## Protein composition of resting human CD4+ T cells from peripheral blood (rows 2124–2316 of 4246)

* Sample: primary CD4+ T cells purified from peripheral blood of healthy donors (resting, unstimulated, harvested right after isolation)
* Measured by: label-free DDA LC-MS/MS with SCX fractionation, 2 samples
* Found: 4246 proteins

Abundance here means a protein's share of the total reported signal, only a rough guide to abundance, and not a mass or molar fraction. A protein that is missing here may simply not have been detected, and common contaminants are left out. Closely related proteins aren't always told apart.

HEMH_HUMANFerrochelatase (Ferrochelatase, mitochondrial): 16 ppm; ENASE_HUMANCytosolicendo-beta-N-acetylgl (Cytosolic endo-beta-N-acetylglucosaminidase): 16 ppm; JUPI2_HUMANJupitermicrotubuleassociatedh (Jupiter microtubule associated homolog 2): 16 ppm; PLP2_HUMANProteolipidprotein2 (Proteolipid protein 2): 16 ppm; RNH2B_HUMANRibonucleaseH2subunitB (Ribonuclease H2 subunit B): 16 ppm; AR6P4_HUMANADP-ribosylationfactor-likepr (ADP-ribosylation factor-like protein 6-interacting protein 4): 16 ppm; BIG1_HUMANBrefeldinA-inhibitedguaninenuc (Brefeldin A-inhibited guanine nucleotide-exchange protein 1): 16 ppm; NCOA5_HUMANNuclearreceptorcoactivator5 (Nuclear receptor coactivator 5): 16 ppm; Centrin-2: 16 ppm; NDUA6_HUMANNADHdehydrogenase[ubiquinone] (NADH dehydrogenase [ubiquinone] 1 alpha subcomplex subunit 6): 16 ppm; ATOX1_HUMANCoppertransportproteinATOX1 (Copper transport protein ATOX1): 16 ppm; GTPB1_HUMANGTP-bindingprotein1 (GTP-binding protein 1): 16 ppm; BRE1A_HUMANE3ubiquitin-proteinligaseBRE1 (E3 ubiquitin-protein ligase BRE1A): 16 ppm; NHEJ1_HUMANNon-homologousend-joiningfact (Non-homologous end-joining factor 1): 16 ppm; INT7_HUMANIntegratorcomplexsubunit7 (Integrator complex subunit 7): 16 ppm, found in 1 of 2; ARSA_HUMANArylsulfataseA (Arylsulfatase A): 16 ppm; STXB3_HUMANSyntaxin-bindingprotein3 (Syntaxin-binding protein 3): 16 ppm; DDB2_HUMANDNAdamage-bindingprotein2 (DNA damage-binding protein 2): 16 ppm; FRDA_HUMANFrataxin (Frataxin, mitochondrial): 16 ppm; PIN4_HUMANPeptidyl-prolylcis-transisomer (Peptidyl-prolyl cis-trans isomerase NIMA-interacting 4): 16 ppm; YTHD3_HUMANYTHdomain-containingfamilypro (YTH domain-containing family protein 3): 16 ppm; GBF1_HUMANGolgi-specificbrefeldinA-resis (Golgi-specific brefeldin A-resistance guanine nucleotide exchange factor 1): 16 ppm; QRIC1_HUMANGlutamine-richprotein1 (Glutamine-rich protein 1): 16 ppm; TMCO1_HUMANCalciumload-activatedcalciumc (Calcium load-activated calcium channel): 16 ppm; WBP2_HUMANWWdomain-bindingprotein2 (WW domain-binding protein 2): 16 ppm; FA50A_HUMANProteinFAM50A (Protein FAM50A): 16 ppm.
MAVS_HUMANMitochondrialantiviral-signali (Mitochondrial antiviral-signaling protein): 16 ppm; NT5C_HUMAN5'(3')-deoxyribonucleotidase (5(3)-deoxyribonucleotidase, cytosolic type): 16 ppm; NDUA3_HUMANNADHdehydrogenase[ubiquinone] (NADH dehydrogenase [ubiquinone] 1 alpha subcomplex subunit 3): 16 ppm, found in 1 of 2; NOL10_HUMANNucleolarprotein10 (Nucleolar protein 10): 16 ppm; ARI4A_HUMANAT-richinteractivedomain-cont (AT-rich interactive domain-containing protein 4A): 16 ppm; CCD86_HUMANCoiled-coildomain-containingp (Coiled-coil domain-containing protein 86): 16 ppm; LBH_HUMANProteinLBH (Protein LBH): 16 ppm; GHC1_HUMANMitochondrialglutamatecarrier1 (Mitochondrial glutamate carrier 1): 16 ppm; PHOCN_HUMANMOB-likeproteinphocein (MOB-like protein phocein): 16 ppm; AP3M1_HUMANAP-3complexsubunitmu-1 (AP-3 complex subunit mu-1): 16 ppm; PGTA_HUMANGeranylgeranyltransferasetype- (Geranylgeranyl transferase type-2 subunit alpha): 16 ppm; GRID2_HUMANGlutamatereceptorionotropic (Glutamate receptor ionotropic, delta-2): 16 ppm; EI2BG_HUMANTranslationinitiationfactoreI (Translation initiation factor eIF-2B subunit gamma): 16 ppm; Myeloblastin: 15 ppm; ELMO2_HUMANEngulfmentandcellmotilityprot (Engulfment and cell motility protein 2): 15 ppm; MCM6_HUMANDNAreplicationlicensingfactorM (DNA replication licensing factor MCM6): 15 ppm; ATG5_HUMANAutophagyprotein5 (Autophagy protein 5): 15 ppm; GHITM_HUMANGrowthhormone-inducibletransm (Growth hormone-inducible transmembrane protein): 15 ppm; PX11B_HUMANPeroxisomalmembraneprotein11B (Peroxisomal membrane protein 11B): 15 ppm; DRG2_HUMANDevelopmentally-regulatedGTP-b (Developmentally-regulated GTP-binding protein 2): 15 ppm; ECI2_HUMANEnoyl-CoAdeltaisomerase2 (Enoyl-CoA delta isomerase 2, mitochondrial): 15 ppm; EXOS2_HUMANExosomecomplexcomponentRRP4 (Exosome complex component RRP4): 15 ppm; NDUB8_HUMANNADHdehydrogenase[ubiquinone] (NADH dehydrogenase [ubiquinone] 1 beta subcomplex subunit 8, mitochondrial): 15 ppm; PRPS2_HUMANRibose-phosphatepyrophosphoki (Ribose-phosphate pyrophosphokinase 2): 15 ppm; Nicalin: 15 ppm; Calumenin: 15 ppm.
RNH2A_HUMANRibonucleaseH2subunitA (Ribonuclease H2 subunit A): 15 ppm; NELFB_HUMANNegativeelongationfactorB (Negative elongation factor B): 15 ppm; CAR11_HUMANCaspaserecruitmentdomain-cont (Caspase recruitment domain-containing protein 11): 15 ppm; C2D1B_HUMANCoiled-coilandC2domain-contai (Coiled-coil and C2 domain-containing protein 1B): 15 ppm; PSME3_HUMANProteasomeactivatorcomplexsub (Proteasome activator complex subunit 3): 15 ppm; QKI_HUMANProteinquaking (Protein quaking): 15 ppm; IKZF3_HUMANZincfingerproteinAiolos (Zinc finger protein Aiolos): 15 ppm; ODBB_HUMAN2-oxoisovaleratedehydrogenases (2-oxoisovalerate dehydrogenase subunit beta, mitochondrial): 15 ppm; RNZ2_HUMANZincphosphodiesteraseELACprote (Zinc phosphodiesterase ELAC protein 2): 15 ppm; SPSY_HUMANSperminesynthase (Spermine synthase): 15 ppm; KAT7_HUMANHistoneacetyltransferaseKAT7 (Histone acetyltransferase KAT7): 15 ppm; NRF1_HUMANNuclearrespiratoryfactor1 (Nuclear respiratory factor 1): 15 ppm; RL7L_HUMAN60SribosomalproteinL7-like1 (60S ribosomal protein L7-like 1): 15 ppm; GRAP1_HUMANGRIP1-associatedprotein1 (GRIP1-associated protein 1): 15 ppm; SNX12_HUMANSortingnexin-12 (Sorting nexin-12): 15 ppm; PFD1_HUMANPrefoldinsubunit1 (Prefoldin subunit 1): 15 ppm; Bystin: 15 ppm; VPS18_HUMANVacuolarproteinsorting-associ (Vacuolar protein sorting-associated protein 18 homolog): 15 ppm; Supervillin: 15 ppm; M0R2C6 (Serine--tRNA ligase, mitochondrial): 15 ppm; PABP4_HUMANPolyadenylate-bindingprotein4 (Polyadenylate-binding protein 4): 15 ppm; C9J4A7 (Pleckstrin homology domain-containing family O member 2): 15 ppm; SERC_HUMANPhosphoserineaminotransferase (Phosphoserine aminotransferase): 15 ppm; RBM42_HUMANRNA-bindingprotein42 (RNA-binding protein 42): 15 ppm; PLCD1_HUMAN1-phosphatidylinositol4 (1-phosphatidylinositol 4,5-bisphosphate phosphodiesterase delta-1): 15 ppm; TS101_HUMANTumorsusceptibilitygene101pro (Tumor susceptibility gene 101 protein): 15 ppm.
RPB9_HUMANDNA-directedRNApolymeraseIIsub (DNA-directed RNA polymerase II subunit RPB9): 15 ppm; BDH2_HUMAN3-hydroxybutyratedehydrogenase (3-hydroxybutyrate dehydrogenase type 2): 15 ppm; TIM8A_HUMANMitochondrialimportinnermembr (Mitochondrial import inner membrane translocase subunit Tim8 A): 15 ppm; PTSS1_HUMANPhosphatidylserinesynthase1 (Phosphatidylserine synthase 1): 15 ppm; MDC1_HUMANMediatorofDNAdamagecheckpointp (Mediator of DNA damage checkpoint protein 1): 15 ppm; T2FA_HUMANGeneraltranscriptionfactorIIFs (General transcription factor IIF subunit 1): 15 ppm; Nesprin-3: 15 ppm; MCES_HUMANmRNAcapguanine-N7methyltransfe (mRNA cap guanine-N7 methyltransferase): 15 ppm; RSBN1_HUMANLysine-specificdemethylase9 (Lysine-specific demethylase 9): 15 ppm; RB39A_HUMANRas-relatedproteinRab-39A (Ras-related protein Rab-39A): 15 ppm, found in 1 of 2; PCY2_HUMANEthanolamine-phosphatecytidyly (Ethanolamine-phosphate cytidylyltransferase): 15 ppm; MTOR_HUMANSerine/threonine-proteinkinase (Serine/threonine-protein kinase mTOR): 15 ppm; PNPO_HUMANPyridoxine-5'-phosphateoxidase (Pyridoxine-5-phosphate oxidase): 15 ppm; KI67_HUMANProliferationmarkerproteinKi-6 (Proliferation marker protein Ki-67): 15 ppm, found in 1 of 2; TLS1_HUMANTelomerelengthandsilencingprot (Telomere length and silencing protein 1 homolog): 15 ppm; ECM29_HUMANProteasomeadapterandscaffoldp (Proteasome adapter and scaffold protein ECM29): 15 ppm; DEN2D_HUMANDENNdomain-containingprotein2 (DENN domain-containing protein 2D): 15 ppm; MSRA_HUMANMitochondrialpeptidemethionine (Mitochondrial peptide methionine sulfoxide reductase): 15 ppm; DAF_HUMANComplementdecay-acceleratingfac (Complement decay-accelerating factor): 15 ppm; BAG2_HUMANBAGfamilymolecularchaperonereg (BAG family molecular chaperone regulator 2): 15 ppm; SYTL1_HUMANSynaptotagmin-likeprotein1 (Synaptotagmin-like protein 1): 15 ppm; NUDC2_HUMANNudCdomain-containingprotein2 (NudC domain-containing protein 2): 15 ppm; MUTA_HUMANMethylmalonyl-CoAmutase (Methylmalonyl-CoA mutase, mitochondrial): 14 ppm; PRP17_HUMANPre-mRNA-processingfactor17 (Pre-mRNA-processing factor 17): 14 ppm; CHID1_HUMANChitinasedomain-containingpro (Chitinase domain-containing protein 1): 14 ppm; Menin: 14 ppm.
RRS1_HUMANRibosomebiogenesisregulatorypr (Ribosome biogenesis regulatory protein homolog): 14 ppm; OGA_HUMANProteinO-GlcNAcase (Protein O-GlcNAcase): 14 ppm; IMA4_HUMANImportinsubunitalpha-4 (Importin subunit alpha-4): 14 ppm; MP2K4_HUMANDualspecificitymitogen-activa (Dual specificity mitogen-activated protein kinase kinase 4): 14 ppm; AL1B1_HUMANAldehydedehydrogenaseX (Aldehyde dehydrogenase X, mitochondrial): 14 ppm; DNLI3_HUMANDNAligase3 (DNA ligase 3): 14 ppm; CHMP7_HUMANChargedmultivesicularbodyprot (Charged multivesicular body protein 7): 14 ppm; THOC3_HUMANTHOcomplexsubunit3 (THO complex subunit 3): 14 ppm; UTP18_HUMANU3smallnucleolarRNA-associate (U3 small nucleolar RNA-associated protein 18 homolog): 14 ppm; SLK_HUMANSTE20-likeserine/threonine-prot (STE20-like serine/threonine-protein kinase): 14 ppm; DCP1A_HUMANmRNA-decappingenzyme1A (mRNA-decapping enzyme 1A): 14 ppm; GSH0_HUMANGlutamate--cysteineligaseregul (Glutamate--cysteine ligase regulatory subunit): 14 ppm; PDLI5_HUMANPDZandLIMdomainprotein5 (PDZ and LIM domain protein 5): 14 ppm; CSTF3_HUMANCleavagestimulationfactorsubu (Cleavage stimulation factor subunit 3): 14 ppm; NUDC1_HUMANNudCdomain-containingprotein1 (NudC domain-containing protein 1): 14 ppm; ZN384_HUMANZincfingerprotein384 (Zinc finger protein 384): 14 ppm; GNL3_HUMANGuaninenucleotide-bindingprote (Guanine nucleotide-binding protein-like 3): 14 ppm; MAX_HUMANProteinmax (Protein max): 14 ppm; TOLIP_HUMANToll-interactingprotein (Toll-interacting protein): 14 ppm; CENPV_HUMANCentromereproteinV (Centromere protein V): 14 ppm; IVD_HUMANIsovaleryl-CoAdehydrogenase (Isovaleryl-CoA dehydrogenase, mitochondrial): 14 ppm; ARFG2_HUMANADP-ribosylationfactorGTPase- (ADP-ribosylation factor GTPase-activating protein 2): 14 ppm; RFC3_HUMANReplicationfactorCsubunit3 (Replication factor C subunit 3): 14 ppm; HPF1_HUMANHistonePARylationfactor1 (Histone PARylation factor 1): 14 ppm; HEXA_HUMANBeta-hexosaminidasesubunitalph (Beta-hexosaminidase subunit alpha): 14 ppm; RBM27_HUMANRNA-bindingprotein27 (RNA-binding protein 27): 14 ppm.
DHRS4_HUMANDehydrogenase/reductaseSDRfam (Dehydrogenase/reductase SDR family member 4): 14 ppm; RTF1_HUMANRNApolymerase-associatedprotei (RNA polymerase-associated protein RTF1 homolog): 14 ppm; RGS19_HUMANRegulatorofG-proteinsignaling (Regulator of G-protein signaling 19): 14 ppm; RASF5_HUMANRasassociationdomain-containi (Ras association domain-containing protein 5): 14 ppm; MCU_HUMANCalciumuniporterprotein (Calcium uniporter protein, mitochondrial): 14 ppm; PGES2_HUMANProstaglandinEsynthase2 (Prostaglandin E synthase 2): 14 ppm; RBGPR_HUMANRab3GTPase-activatingproteinn (Rab3 GTPase-activating protein non-catalytic subunit): 14 ppm; KRR1_HUMANKRR1smallsubunitprocessomecomp (KRR1 small subunit processome component homolog): 14 ppm; TMED5_HUMANTransmembraneemp24domain-cont (Transmembrane emp24 domain-containing protein 5): 14 ppm; GBRL1_HUMANGamma-aminobutyricacidrecepto (Gamma-aminobutyric acid receptor-associated protein-like 1): 14 ppm, found in 1 of 2; DYLT3_HUMANDyneinlightchainTctex-type3 (Dynein light chain Tctex-type 3): 14 ppm; TSR1_HUMANPre-rRNA-processingproteinTSR1 (Pre-rRNA-processing protein TSR1 homolog): 14 ppm; AP1S2_HUMANAP-1complexsubunitsigma-2 (AP-1 complex subunit sigma-2): 14 ppm; MCMBP_HUMANMini-chromosomemaintenancecom (Mini-chromosome maintenance complex-binding protein): 14 ppm; CPSF2_HUMANCleavageandpolyadenylationspe (Cleavage and polyadenylation specificity factor subunit 2): 14 ppm; LIMS1_HUMANLIMandsenescentcellantigen-li (LIM and senescent cell antigen-like-containing domain protein 1): 14 ppm; C42S2_HUMANCDC42smalleffectorprotein2 (CDC42 small effector protein 2): 14 ppm; SERA_HUMAND-3-phosphoglyceratedehydrogen (D-3-phosphoglycerate dehydrogenase): 14 ppm; SIRPG_HUMANSignal-regulatoryproteingamma (Signal-regulatory protein gamma): 14 ppm; WDR75_HUMANWDrepeat-containingprotein75 (WD repeat-containing protein 75): 14 ppm; IMDH1_HUMANInosine-5'-monophosphatedehyd (Inosine-5-monophosphate dehydrogenase 1): 14 ppm; KC1A_HUMANCaseinkinaseIisoformalpha (Casein kinase I isoform alpha): 14 ppm; DAXX_HUMANDeathdomain-associatedprotein6 (Death domain-associated protein 6): 14 ppm; RGS14_HUMANRegulatorofG-proteinsignaling (Regulator of G-protein signaling 14): 14 ppm; SH22A_HUMANSH2domain-containingprotein2A (SH2 domain-containing protein 2A): 14 ppm; THIK_HUMAN3-ketoacyl-CoAthiolase (3-ketoacyl-CoA thiolase, peroxisomal): 14 ppm.
PWP2_HUMANPeriodictryptophanprotein2homo (Periodic tryptophan protein 2 homolog): 14 ppm; TBA1A_HUMANTubulinalpha-1Achain (Tubulin alpha-1A chain): 14 ppm, found in 1 of 2; NOP14_HUMANNucleolarprotein14 (Nucleolar protein 14): 14 ppm; ADPGK_HUMANADP-dependentglucokinase (ADP-dependent glucokinase): 14 ppm; MET16_HUMANRNAN6-adenosine-methyltransfe (RNA N6-adenosine-methyltransferase METTL16): 13 ppm; FRIH_HUMANFerritinheavychain (Ferritin heavy chain): 13 ppm; SSRG_HUMANTranslocon-associatedproteinsu (Translocon-associated protein subunit gamma): 13 ppm; NT5D1_HUMAN5'-nucleotidasedomain-contain (5-nucleotidase domain-containing protein 1): 13 ppm; PPOX_HUMANProtoporphyrinogenoxidase (Protoporphyrinogen oxidase): 13 ppm; RPRD2_HUMANRegulationofnuclearpre-mRNAdo (Regulation of nuclear pre-mRNA domain-containing protein 2): 13 ppm; PREB_HUMANProlactinregulatoryelement-bin (Prolactin regulatory element-binding protein): 13 ppm; UBP10_HUMANUbiquitincarboxyl-terminalhyd (Ubiquitin carboxyl-terminal hydrolase 10): 13 ppm; MAPK2_HUMANMAPkinase-activatedproteinkin (MAP kinase-activated protein kinase 2): 13 ppm; TRI22_HUMANE3ubiquitin-proteinligaseTRIM (E3 ubiquitin-protein ligase TRIM22): 13 ppm; Parafibromin: 13 ppm; RENT2_HUMANRegulatorofnonsensetranscript (Regulator of nonsense transcripts 2): 13 ppm; KS6A1_HUMANRibosomalproteinS6kinasealpha (Ribosomal protein S6 kinase alpha-1): 13 ppm; 4EBP2_HUMANEukaryotictranslationinitiati (Eukaryotic translation initiation factor 4E-binding protein 2): 13 ppm; STRP1_HUMANStriatin-interactingprotein1 (Striatin-interacting protein 1): 13 ppm; ATRX_HUMANTranscriptionalregulatorATRX (Transcriptional regulator ATRX): 13 ppm; BRD3_HUMANBromodomain-containingprotein3 (Bromodomain-containing protein 3): 13 ppm; TACO1_HUMANTranslationalactivatorofcytoc (Translational activator of cytochrome c oxidase 1): 13 ppm; FOXP1_HUMANForkheadboxproteinP1 (Forkhead box protein P1): 13 ppm; ST17B_HUMANSerine/threonine-proteinkinas (Serine/threonine-protein kinase 17B): 13 ppm; SF3B4_HUMANSplicingfactor3Bsubunit4 (Splicing factor 3B subunit 4): 13 ppm; K7EQG2 (Uncharacterized protein): 13 ppm.
LTOR5_HUMANRagulatorcomplexproteinLAMTOR (Ragulator complex protein LAMTOR5): 13 ppm; GNPI2_HUMANGlucosamine-6-phosphateisomer (Glucosamine-6-phosphate isomerase 2): 13 ppm; IWS1_HUMANProteinIWS1homolog (Protein IWS1 homolog): 13 ppm; KTHY_HUMANThymidylatekinase (Thymidylate kinase): 13 ppm; FGOP2_HUMANFGFR1oncogenepartner2 (FGFR1 oncogene partner 2): 13 ppm; GPA33_HUMANCellsurfaceA33antigen (Cell surface A33 antigen): 13 ppm; MBD1_HUMANMethyl-CpG-bindingdomainprotei (Methyl-CpG-binding domain protein 1): 13 ppm; SNG2_HUMANSynaptogyrin-2 (Synaptogyrin-2): 13 ppm; TPRKB_HUMANEKC/KEOPScomplexsubunitTPRKB (EKC/KEOPS complex subunit TPRKB): 13 ppm; TXD12_HUMANThioredoxindomain-containingp (Thioredoxin domain-containing protein 12): 13 ppm; IRAK4_HUMANInterleukin-1receptor-associa (Interleukin-1 receptor-associated kinase 4): 13 ppm.